**Homo sapiens Cilia- and flagella-associated protein 65 (CFAP65) [Q6ZU64]**

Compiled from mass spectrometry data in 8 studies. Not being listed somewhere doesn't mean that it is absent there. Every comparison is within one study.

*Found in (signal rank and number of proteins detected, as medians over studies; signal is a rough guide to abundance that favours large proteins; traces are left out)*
  sperm: no. 1200 of 4500 (6 studies, 850 to 1900)
  bronchial epithelial cells: no. 1300 of 3700 (1 study)

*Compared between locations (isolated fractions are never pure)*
  laser-microdissected epithelial cells from human fallopian tube lesions and high-grade serous carcinoma | FOXJ1-positive vs FOXJ1-negative epithelium | 2x higher (n=25)